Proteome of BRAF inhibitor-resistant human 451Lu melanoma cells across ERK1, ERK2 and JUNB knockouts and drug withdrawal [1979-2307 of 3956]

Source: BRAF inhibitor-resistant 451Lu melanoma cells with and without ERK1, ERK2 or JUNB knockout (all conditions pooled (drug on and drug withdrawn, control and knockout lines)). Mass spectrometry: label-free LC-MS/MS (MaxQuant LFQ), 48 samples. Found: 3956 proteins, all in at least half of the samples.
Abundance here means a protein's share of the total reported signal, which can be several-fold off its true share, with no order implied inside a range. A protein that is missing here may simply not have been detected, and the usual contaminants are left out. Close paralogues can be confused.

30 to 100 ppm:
symbol,accession,name
ACOT13,Q9NPJ3,Acyl-coenzyme A thioesterase 13
ACOT9,Q9Y305,"Acyl-coenzyme A thioesterase 9, mitochondrial"
ACP5,P13686,Tartrate-resistant acid phosphatase type 5
ACSL1,P33121,Long-chain-fatty-acid--CoA ligase 1
ADH5,P11766,Alcohol dehydrogenase class-3
AFDN,P55196,Afadin
AFF4,Q9UHB7,AF4/FMR2 family member 4
AGAP3,Q96P47,"Arf-GAP with GTPase, ANK repeat and PH domain-containing protein 3"
AHCYL1,O43865,S-adenosylhomocysteine hydrolase-like protein 1
ALDH16A1,Q8IZ83,Aldehyde dehydrogenase family 16 member A1
ANKRD17,O75179,Ankyrin repeat domain-containing protein 17
ANLN,Q9NQW6,Anillin
APPL1,Q9UKG1,DCC-interacting protein 13-alpha
ARHGEF1,Q92888,Rho guanine nucleotide exchange factor 1
ARL8B,Q9NVJ2,ADP-ribosylation factor-like protein 8B
ASAH1,Q13510,Acid ceramidase
ASAP1,Q9ULH1,"Arf-GAP with SH3 domain, ANK repeat and PH domain-containing protein 1"
ATAD1,Q8NBU5,Outer mitochondrial transmembrane helix translocase
ATG3,Q9NT62,Ubiquitin-like-conjugating enzyme ATG3
ATP2B4,P23634,Plasma membrane calcium-transporting ATPase 4
ATP2C1,P98194,Calcium-transporting ATPase type 2C member 1
ATP6V0D1,P61421,V-type proton ATPase subunit d 1
B2M,P61769,Beta-2-microglobulin
BAIAP2,Q9UQB8,BAR/IMD domain-containing adapter protein 2
BAX,Q07812,Apoptosis regulator BAX
BCAN,Q96GW7,Brevican core protein
BDH1,Q02338,"D-beta-hydroxybutyrate dehydrogenase, mitochondrial"
BOD1L1,Q8NFC6,Biorientation of chromosomes in cell division protein 1-like 1
BTAF1,O14981,TATA-binding protein-associated factor 172
BUD23,O43709,18S rRNA (guanine-N(7))-methyltransferase
CARM1,Q86X55,Histone-arginine methyltransferase CARM1
CD47,Q08722,Leukocyte surface antigen CD47
CDCA2,Q69YH5,Cell division cycle-associated protein 2
CDK1,P06493,Cyclin-dependent kinase 1
CDK9,P50750,Cyclin-dependent kinase 9
CENPB,P07199,Major centromere autoantigen B
CFL2,Q9Y281,Cofilin-2
CHAF1A,Q13111,Chromatin assembly factor 1 subunit A
CHAMP1,Q96JM3,Chromosome alignment-maintaining phosphoprotein 1
CHD2,O14647,Chromodomain-helicase-DNA-binding protein 2
CHEK2,O96017,Serine/threonine-protein kinase Chk2
CIAO1,O76071,Probable cytosolic iron-sulfur protein assembly protein CIAO1
CISD1,Q9NZ45,CDGSH iron-sulfur domain-containing protein 1
CKAP2,Q8WWK9,Cytoskeleton-associated protein 2
CNOT1,A5YKK6,CCR4-NOT transcription complex subunit 1
COL6A1,P12109,Collagen alpha-1(VI) chain
COPS7B,Q9H9Q2,COP9 signalosome complex subunit 7b
COX20,Q5RI15,"Cytochrome c oxidase assembly protein COX20, mitochondrial"
COX5B,P10606,"Cytochrome c oxidase subunit 5B, mitochondrial"
CRK,P46108,Adapter molecule crk
CSK,P41240,Tyrosine-protein kinase CSK
CSNK1A1/CSNK1A1L,P48729,Casein kinase I isoform alpha
CSTF1,Q05048,Cleavage stimulation factor subunit 1
CSTF2,P33240,Cleavage stimulation factor subunit 2
CSTF3,Q12996,Cleavage stimulation factor subunit 3
CTNNB1,P35222,Catenin beta-1
CUL3,Q13618,Cullin-3
CUL4B,Q13620,Cullin-4B
CWC15,Q9P013,Spliceosome-associated protein CWC15 homolog
CWC22,Q9HCG8,Pre-mRNA-splicing factor CWC22 homolog
CYB5B,O43169,Cytochrome b5 type B
DAP3,P51398,Small ribosomal subunit protein mS29
DCAF13,Q9NV06,DDB1- and CUL4-associated factor 13
DHX16,O60231,Pre-mRNA-splicing factor ATP-dependent RNA helicase DHX16
DHX38,Q92620,Pre-mRNA-splicing factor ATP-dependent RNA helicase PRP16
DNAJC11,Q9NVH1,DnaJ homolog subfamily C member 11
DNAJC9,Q8WXX5,DnaJ homolog subfamily C member 9
DOCK9,Q9BZ29,Dedicator of cytokinesis protein 9
DPF2,Q92785,Zinc finger protein ubi-d4
DST,Q03001,Dystonin
EARS2,Q5JPH6,"Nondiscriminating glutamyl-tRNA synthetase EARS2, mitochondrial"
ECI1,P42126,"Enoyl-CoA delta isomerase 1, mitochondrial"
ECI2,O75521,Enoyl-CoA delta isomerase 2
ECM1,Q16610,Extracellular matrix protein 1
EEFSEC,P57772,Selenocysteine-specific elongation factor
EIF1AX/EIF1AY,P47813,"Eukaryotic translation initiation factor 1A, X-chromosomal"
EIF4E,P06730,Eukaryotic translation initiation factor 4E
ELMO2,Q96JJ3,Engulfment and cell motility protein 2
ELP1,O95163,Elongator complex protein 1
EMC2,Q15006,ER membrane protein complex subunit 2
EMC7,Q9NPA0,Endoplasmic reticulum membrane protein complex subunit 7
ENOPH1,Q9UHY7,Enolase-phosphatase E1
ERBIN,Q96RT1,Erbin
ERCC3,P19447,General transcription and DNA repair factor IIH helicase/translocase subunit XPB
ERGIC2,Q96RQ1,Endoplasmic reticulum-Golgi intermediate compartment protein 2
ERLEC1,Q96DZ1,Endoplasmic reticulum lectin 1
ERLIN1,O75477,Erlin-1
EXOC4,Q96A65,Exocyst complex component 4
EXOSC6,Q5RKV6,Exosome complex component MTR3
FAHD2A,Q96GK7,"Oxaloacetate tautomerase FAHD2A, mitochondrial"
FAM114A2,Q9NRY5,Protein FAM114A2
FASTKD5,Q7L8L6,"FAST kinase domain-containing protein 5, mitochondrial"
FBXO22,Q8NEZ5,F-box only protein 22
FDXR,P22570,"NADPH:adrenodoxin oxidoreductase, mitochondrial"
FECH,P22830,"Ferrochelatase, mitochondrial"
FHL2,Q14192,Four and a half LIM domains protein 2
FMNL2,Q96PY5,Formin-like protein 2
GAPDHS,O14556,"Glyceraldehyde-3-phosphate dehydrogenase, testis-specific"
GATAD2B,Q8WXI9,Transcriptional repressor p66-beta
GCC1,Q96CN9,GRIP and coiled-coil domain-containing protein 1
GEMIN4,P57678,Gem-associated protein 4
GLG1,Q92896,Golgi apparatus protein 1
GNAI1,P63096,Guanine nucleotide-binding protein G(i) subunit alpha-1
GNAQ,P50148,Guanine nucleotide-binding protein G(q) subunit alpha
GOLM1,Q8NBJ4,Golgi membrane protein 1
GOSR2,O14653,Golgi SNAP receptor complex member 2
GPKOW,Q92917,G-patch domain and KOW motifs-containing protein
GRAMD4,Q6IC98,GRAM domain-containing protein 4
GRWD1,Q9BQ67,Glutamate-rich WD repeat-containing protein 1
HEXIM1,O94992,Protein HEXIM1
HMG20A,Q9NP66,High mobility group protein 20A
HMGN3,Q15651,High mobility group nucleosome-binding domain-containing protein 3
HPGD,P15428,15-hydroxyprostaglandin dehydrogenase [NAD(+)]
HPRT1,P00492,Hypoxanthine-guanine phosphoribosyltransferase
HSDL2,Q6YN16,Hydroxysteroid dehydrogenase-like protein 2
HSPA13,P48723,Heat shock 70 kDa protein 13
HUWE1,Q7Z6Z7,E3 ubiquitin-protein ligase HUWE1
IKBIP,Q70UQ0,Inhibitor of nuclear factor kappa-B kinase-interacting protein
INTS1,Q8N201,Integrator complex subunit 1
INTS13,Q9NVM9,Integrator complex subunit 13
IST1,P53990,IST1 homolog
ITGA5,P08648,Integrin alpha-5
KDM1A,O60341,Lysine-specific histone demethylase 1A
KDM3B,Q7LBC6,Lysine-specific demethylase 3B
KPNA3,O00505,Importin subunit alpha-4
LAMC1,P11047,Laminin subunit gamma-1
LANCL1,O43813,Glutathione S-transferase LANCL1
LAP3,P28838,Cytosol aminopeptidase
LAS1L,Q9Y4W2,Ribosomal biogenesis protein LAS1L
LASP1,Q14847,LIM and SH3 domain protein 1
LGALS3BP,Q08380,Galectin-3-binding protein
LIG1,P18858,DNA ligase 1
LIN7C,Q9NUP9,Protein lin-7 homolog C
LLPH,Q9BRT6,Protein LLP homolog
LRCH4,O75427,Leucine-rich repeat and calponin homology domain-containing protein 4
LRRC8C,Q8TDW0,Volume-regulated anion channel subunit LRRC8C
LSG1,Q9H089,Large subunit GTPase 1 homolog
LSM8,O95777,U6 snRNA-associated Sm-like protein LSm8
LSR,Q86X29,Lipolysis-stimulated lipoprotein receptor
LYPLA2,O95372,Acyl-protein thioesterase 2
MAIP1,Q8WWC4,"m-AAA protease-interacting protein 1, mitochondrial"
MBOAT7,Q96N66,Membrane-bound acylglycerophosphatidylinositol O-acyltransferase MBOAT7
MECR,Q9BV79,"Enoyl-[acyl-carrier-protein] reductase, mitochondrial"
MEPCE,Q7L2J0,7SK snRNA methylphosphate capping enzyme
METTL3,Q86U44,N(6)-adenosine-methyltransferase catalytic subunit METTL3
MITF,O75030,Microphthalmia-associated transcription factor
MMS19,Q96T76,MMS19 nucleotide excision repair protein homolog
MON2,Q7Z3U7,Protein MON2 homolog
MORC2,Q9Y6X9,ATPase MORC2
MOSPD2,Q8NHP6,Motile sperm domain-containing protein 2
MOV10,Q9HCE1,Helicase MOV-10
MRPL1,Q9BYD6,Large ribosomal subunit protein uL1m
MRPL11,Q9Y3B7,Large ribosomal subunit protein uL11m
MRPL20,Q9BYC9,Large ribosomal subunit protein bL20m
MRPL3,P09001,Large ribosomal subunit protein uL3m
MRPL38,Q96DV4,Large ribosomal subunit protein mL38
MRPL40,Q9NQ50,Large ribosomal subunit protein mL40
MRPL47,Q9HD33,Large ribosomal subunit protein uL29m
MRPL50,Q8N5N7,Large ribosomal subunit protein mL50
MRPL54,Q6P161,Large ribosomal subunit protein mL54
MRPS16,Q9Y3D3,Small ribosomal subunit protein bS16m
MRPS17,Q9Y2R5,Small ribosomal subunit protein uS17m
MRPS23,Q9Y3D9,Small ribosomal subunit protein mS23
MRPS31,Q92665,Small ribosomal subunit protein mS31
MRPS34,P82930,Small ribosomal subunit protein mS34
MTOR,P42345,Serine/threonine-protein kinase mTOR
NAPG,Q99747,Gamma-soluble NSF attachment protein
NAXE,Q8NCW5,NAD(P)H-hydrate epimerase
NBAS,A2RRP1,NBAS subunit of NRZ tethering complex
NCALD,P61601,Neurocalcin-delta
NCAPD2,Q15021,Condensin complex subunit 1
NCAPH,Q15003,Condensin complex subunit 2
NCOR1,O75376,Nuclear receptor corepressor 1
NDE1,Q9NXR1,Nuclear distribution protein nudE homolog 1
NDUFA2,O43678,NADH dehydrogenase [ubiquinone] 1 alpha subcomplex subunit 2
NDUFAF2,Q8N183,NADH dehydrogenase [ubiquinone] 1 alpha subcomplex assembly factor 2
NDUFB10,O96000,NADH dehydrogenase [ubiquinone] 1 beta subcomplex subunit 10
NIBAN2,Q96TA1,Protein Niban 2
NIN,Q8N4C6,Ninein
NLE1,Q9NVX2,Notchless protein homolog 1
NME3,Q13232,Nucleoside diphosphate kinase 3
NME4,O00746,"Nucleoside diphosphate kinase, mitochondrial"
NOP53,Q9NZM5,Ribosome biogenesis protein NOP53
NOSIP,Q9Y314,Nitric oxide synthase-interacting protein
NPC1,O15118,NPC intracellular cholesterol transporter 1
NRDC,O43847,Nardilysin
NSMCE3,Q96MG7,Non-structural maintenance of chromosomes element 3 homolog
NT5DC1,Q5TFE4,5'-nucleotidase domain-containing protein 1
NUDT1,P36639,Oxidized purine nucleoside triphosphate hydrolase
NUDT5,Q9UKK9,ADP-sugar pyrophosphatase
NUP188,Q5SRE5,Nucleoporin NUP188
NUP85,Q9BW27,Nuclear pore complex protein Nup85
PACSIN3,Q9UKS6,Protein kinase C and casein kinase substrate in neurons protein 3
PAG1,Q9NWQ8,Phosphoprotein associated with glycosphingolipid-enriched microdomains 1
PALS2,Q9NZW5,Protein PALS2
PARN,O95453,Poly(A)-specific ribonuclease PARN
PAXBP1,Q9Y5B6,PAX3- and PAX7-binding protein 1
PBDC1,Q9BVG4,Protein PBDC1
PEPD,P12955,Xaa-Pro dipeptidase
PFDN6,O15212,Prefoldin subunit 6
PHF3,Q92576,PHD finger protein 3
PHIP,Q8WWQ0,PH-interacting protein
PIR,O00625,Pirin
PMM2,O15305,Phosphomannomutase 2
PNO1,Q9NRX1,RNA-binding protein PNO1
PPID,Q08752,Peptidyl-prolyl cis-trans isomerase D
PPIL2,Q13356,RING-type E3 ubiquitin-protein ligase PPIL2
PPM1F,P49593,Protein phosphatase 1F
PPP1R7,Q15435,Protein phosphatase 1 regulatory subunit 7
PPP1R9B,Q96SB3,Neurabin-2
PPP4R3A,Q6IN85,Serine/threonine-protein phosphatase 4 regulatory subunit 3A
PPP6R3,Q5H9R7,Serine/threonine-protein phosphatase 6 regulatory subunit 3
PRC1,O43663,Protein regulator of cytokinesis 1
PRPF38B,Q5VTL8,Pre-mRNA-splicing factor 38B
PSMA4,P25789,Proteasome subunit alpha type-4
PSME4,Q14997,Proteasome activator complex subunit 4
PSPH,P78330,Phosphoserine phosphatase
PTCD3,Q96EY7,Small ribosomal subunit protein mS39
PTPRG,P23470,Receptor-type tyrosine-protein phosphatase gamma
QKI,Q96PU8,KH domain-containing RNA-binding protein QKI
RAB35,Q15286,Ras-related protein Rab-35
RAI1,Q7Z5J4,Retinoic acid-induced protein 1
RBM34,P42696,RNA-binding protein 34
RENBP,P51606,N-acylglucosamine 2-epimerase
REXO2,Q9Y3B8,"Oligoribonuclease, mitochondrial"
ROBO1,Q9Y6N7,Roundabout homolog 1
RPF2,Q9H7B2,Ribosome production factor 2 homolog
RPL24,P83731,Large ribosomal subunit protein eL24
RPS23,P62266,Small ribosomal subunit protein uS12
RRAGC/RRAGD,Q9HB90,Ras-related GTP-binding protein C
RRAS2,P62070,Ras-related protein R-Ras2
S100A10,P60903,Protein S100-A10
SAP18,O00422,Histone deacetylase complex subunit SAP18
SAR1A,Q9NR31,Small COPII coat GTPase SAR1A
SARS2,Q9NP81,"Serine--tRNA ligase, mitochondrial"
SASH1,O94885,SAM and SH3 domain-containing protein 1
SCAMP1,O15126,Secretory carrier-associated membrane protein 1
SCO1,O75880,"Protein SCO1 homolog, mitochondrial"
SCO2,O43819,"Protein SCO2 homolog, mitochondrial"
SCOC,Q9UIL1,Short coiled-coil protein
SDHAF3,Q9NRP4,"Succinate dehydrogenase assembly factor 3, mitochondrial"
SDHB,P21912,"Succinate dehydrogenase [ubiquinone] iron-sulfur subunit, mitochondrial"
SEH1L,Q96EE3,Nucleoporin SEH1
SEL1L,Q9UBV2,Protein sel-1 homolog 1
SELENOF,O60613,Selenoprotein F
SEPTIN8,Q92599,Septin-8
SH3PXD2B,A1X283,SH3 and PX domain-containing protein 2B
SIL1,Q9H173,Nucleotide exchange factor SIL1
SLC12A2,P55011,Solute carrier family 12 member 2
SLC25A12,O75746,"Electrogenic aspartate/glutamate antiporter SLC25A12, mitochondrial"
SLC25A22,Q9H936,Mitochondrial glutamate carrier 1
SLC25A6,P12236,ADP/ATP translocase 3
SLC2A1,P11166,"Solute carrier family 2, facilitated glucose transporter member 1"
SLC2A3/SLC2A14,P11169,"Solute carrier family 2, facilitated glucose transporter member 3"
SLC39A7,Q92504,Zinc transporter SLC39A7
SLK,Q9H2G2,STE20-like serine/threonine-protein kinase
SNX6,Q9UNH7,Sorting nexin-6
SNX8,Q9Y5X2,Sorting nexin-8
SRP19,P09132,Signal recognition particle 19 kDa protein
SRPK1,Q96SB4,SRSF protein kinase 1
STAG1,Q8WVM7,Cohesin subunit SA-1
STAM,Q92783,Signal transducing adapter molecule 1
STAM2,O75886,Signal transducing adapter molecule 2
STK24,Q9Y6E0,Serine/threonine-protein kinase 24
STX3,Q13277,Syntaxin-3
STX4,Q12846,Syntaxin-4
TAF15,Q92804,TATA-binding protein-associated factor 2N
TBC1D15,Q8TC07,TBC1 domain family member 15
TBCE,Q15813,Tubulin-specific chaperone E
TDRKH,Q9Y2W6,Tudor and KH domain-containing protein
THOC1,Q96FV9,THO complex subunit 1
THOC2,Q8NI27,THO complex subunit 2
TIA1,P31483,Cytotoxic granule associated RNA binding protein TIA1
TIAL1,Q01085,Nucleolysin TIAR
TIMM10,P62072,Mitochondrial import inner membrane translocase subunit Tim10
TIMM13,Q9Y5L4,Mitochondrial import inner membrane translocase subunit Tim13
TJP1,Q07157,Tight junction protein 1
TMED4,Q7Z7H5,Transmembrane emp24 domain-containing protein 4
TMUB1,Q9BVT8,Transmembrane and ubiquitin-like domain-containing protein 1
TNPO2,O14787,Transportin-2
TNS3,Q68CZ2,Tensin-3
TOE1,Q96GM8,Target of EGR1 protein 1
TOMM34,Q15785,Mitochondrial import receptor subunit TOM34
TRAPPC3,O43617,Trafficking protein particle complex subunit 3
TRIM2,Q9C040,Tripartite motif-containing protein 2
TRIP10,Q15642,Cdc42-interacting protein 4
TRIR,Q9BQ61,Telomerase RNA component interacting RNase
TRMT1,Q9NXH9,tRNA (guanine(26)-N(2))-dimethyltransferase
TRMT6,Q9UJA5,tRNA (adenine(58)-N(1))-methyltransferase non-catalytic subunit TRM6
TSN,Q15631,Translin
TUBG1/TUBG2,P23258,Tubulin gamma-1 chain
UBA6,A0AVT1,Ubiquitin-like modifier-activating enzyme 6
UBE3A,Q05086,Ubiquitin-protein ligase E3A
UBL5,Q9BZL1,Ubiquitin-like protein 5
UBQLN1,Q9UMX0,Ubiquilin-1
UCK2,Q9BZX2,Uridine-cytidine kinase 2
UFD1,Q92890,Ubiquitin recognition factor in ER-associated degradation protein 1
UQCC2,Q9BRT2,Ubiquinol-cytochrome c reductase complex assembly factor 2
USP10,Q14694,Ubiquitin carboxyl-terminal hydrolase 10
USP15,Q9Y4E8,Ubiquitin carboxyl-terminal hydrolase 15
UTP15,Q8TED0,U3 small nucleolar RNA-associated protein 15 homolog
UTP6,Q9NYH9,U3 small nucleolar RNA-associated protein 6 homolog
UXS1,Q8NBZ7,UDP-glucuronic acid decarboxylase 1
VIRMA,Q69YN4,Protein virilizer homolog
VPS13D,Q5THJ4,Intermembrane lipid transfer protein VPS13D
VPS16,Q9H269,Vacuolar protein sorting-associated protein 16 homolog
VPS4B,O75351,Vacuolar protein sorting-associated protein 4B
WAPL,Q7Z5K2,Wings apart-like protein homolog
WDR11,Q9BZH6,WD repeat-containing protein 11
WDR77,Q9BQA1,Methylosome protein WDR77
WDR82,Q6UXN9,WD repeat-containing protein 82
WFS1,O76024,Wolframin
WIPI1,Q5MNZ9,WD repeat domain phosphoinositide-interacting protein 1
XPNPEP1,Q9NQW7,Xaa-Pro aminopeptidase 1
XRCC1,P18887,DNA repair protein XRCC1
YARS2,Q9Y2Z4,"Tyrosine--tRNA ligase, mitochondrial"
YIF1B,Q5BJH7,Protein YIF1B
YME1L1,Q96TA2,ATP-dependent zinc metalloprotease YME1L1
YTHDF1,Q9BYJ9,YTH domain-containing family protein 1
YTHDF2,Q9Y5A9,YTH domain-containing family protein 2
ZC3HAV1L,Q96H79,Zinc finger CCCH-type antiviral protein 1-like
ZCCHC8,Q6NZY4,Zinc finger CCHC domain-containing protein 8
ZEB2,O60315,Zinc finger E-box-binding homeobox 2
ZFYVE16,Q7Z3T8,Zinc finger FYVE domain-containing protein 16
ZGPAT,Q8N5A5,Zinc finger CCCH-type with G patch domain-containing protein
ZMPSTE24,O75844,CAAX prenyl protease 1 homolog
ZNF106,Q9H2Y7,Zinc finger protein 106
ZNF428,Q96B54,Zinc finger protein 428
ZPR1,O75312,Zinc finger protein ZPR1